Polar metabolites in the liver of chow-fed C57BL/6J mice

Male and female C57BL/6J mice were kept on a standard chow diet from 8 to 24 weeks of age. Their livers were removed after an overnight fast, snap frozen and pulverized. Polar metabolites were then extracted with methanol and chloroform and measured by HILIC LC-MS on an Orbitrap, with input normalized to protein content.

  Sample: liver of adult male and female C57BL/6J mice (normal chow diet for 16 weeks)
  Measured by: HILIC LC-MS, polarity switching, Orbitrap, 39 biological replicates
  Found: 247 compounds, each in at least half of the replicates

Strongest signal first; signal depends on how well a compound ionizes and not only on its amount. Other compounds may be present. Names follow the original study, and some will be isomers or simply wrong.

  Betaine
  Carnitine
  O-Acetylcarnitine
  Creatine
  Glycerophosphocholine
  Glutamine
  Nicotinamide
  Phosphorylcholine
  Taurine
  Gluconic acid
  Lactic acid
  AMP
  Proline
  Glutathione
  Malic acid
  Ascorbic acid
  Glucuronolactone
  Trigonelline
  Valine
  Glycerol 3-phosphate
  Aminoadipic acid
  Glutamic acid
  2-Aminoisobutyric acid
  UDP-N-acetylglucosamine
  Adenine
  5-Aminopentanoic acid
  N-Acetylglutamic acid
  Citric acid or Isocitric acid
  Succinic acid
  Glutathione disulfide
  Hypoxanthine
  Leucine
  UDP-Glucose
  Deoxycarnitine
  ADP
  S-Adenosylmethionine
  NAD+
  Uric acid
  Alanine
  Phenylalanine
  UMP
  Quinolinic acid
  Creatinine
  1-Methylhistidine
  Isoleucine
  Ophthalmic acid
  N6,N6,N6-Trimethyllysine
  Aspartic acid
  Galactose
  Lysine
  S-Adenosylhomocysteine
  Homocysteine
  Psicose
  Ornithine
  ATP
  IMP
  Dimethylglycine
  2-Hydroxyglutaric acid
  Pyroglutamic acid
  Dimethylarginine
  2-Hydroxybutyric acid
  3-Methylhistidine
  Methylthioadenosine
  GMP
  3-Hydroxy-3-methylglutaric acid
  Histidine
  Arginine
  GABA
  Glycerol 2-phosphate
  UDP-glucuronic acid
  Threonine
  Uracil
  Tyrosine
  UDP
  Citrulline
  Glucose 1-phosphate or Mannose 6-phosphate
  Fructose 6-phosphate
  Pantothenic acid
  Cytosine
  1-Pyrroline-5-carboxylic acid
  Itaconic acid
  Glucose 6-phosphate
  Galactose 1-phosphate
  Glucose
  Guanidoacetic acid
  NADP+
  beta-Alanine
  Hypotaurine
  N-Acetylaspartic acid
  Fumaric acid
  Histamine
  Maleic acid
  NADH
  Sarcosine
  Tryptophan
  Methionine
  Cysteinylglycine
  Sedoheptulose 7-phosphate
  Uridine
  4-Guanidinobutanoic acid
  N-Acetylleucine
  Diacetyl
  Methyl galactoside
  N-Acetylglycine
  Phosphoethanolamine
  3-Methyladenine
  UDP-N-acetylgalactosamine
  Argininic acid
  GDP
  Cysteinesulfinic acid
  FAD
  Putrescine
  Aconitic acid
  Ribose 1-phosphate
  Serine
  Acetoacetic acid
  2-Phosphoglyceric acid or 3-Phosphoglyceric acid
  Asparagine
  Indoxyl sulfate
  Galacturonic acid
  Allantoin
  Dehydroascorbic acid
  Citraconic acid
  CDP-ethanolamine
  N-alpha-Acetyllysine
  2-Oxobutyric acid
  Dihydrobiopterin
  Glycine
  Adenosine 3',5'-diphosphate
  N6-Acetyllysine
  UDP-xylose
  Porphobilinogen
  Homoserine
  ADP-ribose
  Mannose
  Anserine
  Inosine
  3-Ureidopropionic acid
  Oxalic acid
  Glucaric acid
  CMP
  Pyruvic acid
  Glyoxylic acid
  trans-Urocanic acid
  O-Succinylhomoserine
  Guanosine
  UTP
  Ribose 5-phosphate
  Spermidine
  Xanthosine monophosphate
  Glutarylcarnitine
  GTP
  Choline
  2-Hydroxypyridine
  Pyridoxine
  GDP-mannose
  Glucuronic acid
  Dethiobiotin
  Cytidine
  Pipecolic acid
  5-Aminolevulinic acid
  N-Acetylproline
  Glyceric acid
  Phosphoenolpyruvic acid
  Glycerol
  Coenzyme A
  Hydroxyproline
  4-Hydroxyphenylglycine
  Sorbitol
  Homocitrulline
  Guanine
  Pyridoxamine
  N-Acetylphenylalanine
  3-Methyl-2-oxobutyric acid
  2-Oxoglutaric acid
  Serotonin
  Thiamine pyrophosphate
  Cystathionine
  N-Acetylglutamine
  Xanthosine
  6-Phosphogluconic acid
  3-Methyl-2-oxovaleric acid
  3-Methyl-2-oxopentanoic acid
  Dihydrouracil
  Cysteic acid
  Pterin
  ADP-glucose
  Glycocholic acid
  Xanthine
  Fructose bisphosphate
  2,6-Dihydroxypyridine
  Dihydroxyacetone phosphate
  Deoxyguanosine
  N-Acetylcysteine
  Cystine
  Adenosine
  Nicotinic acid
  NADPH
  Diethanolamine
  Galactosamine
  Glyceraldehyde 3-phosphate
  Mannosamine
  Nicotinamide mononucleotide
  gamma-Glutamylalanine
  Glucosamine
  Phosphocreatine
  N-Acetylmethionine
  Orotic acid
  Sedoheptulose
  CDP
  Guanidinosuccinic acid
  Glucosamine 6-phosphate
  N-Acetylneuraminic acid
  2',3'-Cyclic AMP or cAMP
  N-Acetylgalactosamine
  Histidinol
  N-Formylmethionine
  Riboflavin
  Carnosine
  N-Acetylasparagine
  Sebacic acid
  Octopamine
  Malonic acid
  AICAR
  N-Acetylglucosaminylamine
  N-Acetylglucosamine
  Kynurenine
  Methionine sulfoxide
  N-Acetyltryptophan
  TMP
  Argininosuccinic acid
  CTP
  Tetrahydrodeoxycortisol
  Biotin
  dTDP-Glucose
  N-Acetylserotonin
  dCMP
  Phenylethanolamine
  Salsolinol
  Thiamine
  dCDP
  Ribose 1,5-bisphosphate
  3-Methoxytyramine
  cGMP
  dCTP
  dAMP
  Dihydrofolic acid

Betaine leads the list, followed by carnitine, acetylcarnitine and creatine, and the choline metabolites glycerophosphocholine and phosphorylcholine also rank high. This fits a liver actively handling one-carbon and fatty acid metabolism. The animals were fasted overnight before sampling, so glycolytic and energy intermediates may sit lower than in fed liver.